**LOC_Os03g53230 sulfate adenylyltransferase, Oryza sativa**

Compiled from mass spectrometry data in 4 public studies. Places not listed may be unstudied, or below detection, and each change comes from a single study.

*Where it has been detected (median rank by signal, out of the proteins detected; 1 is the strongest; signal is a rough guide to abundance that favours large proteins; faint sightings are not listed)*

* cultured cells; rank 250 of 1900 (1 study)
* leaf; rank 1400 of 4500 (2 studies, 480 to 2300)
* shoot (Oryza sativa with Rhizoctonia solani); rank 1400 of 4300 (1 study)
* shoot; rank 1700 of 4300 (1 study)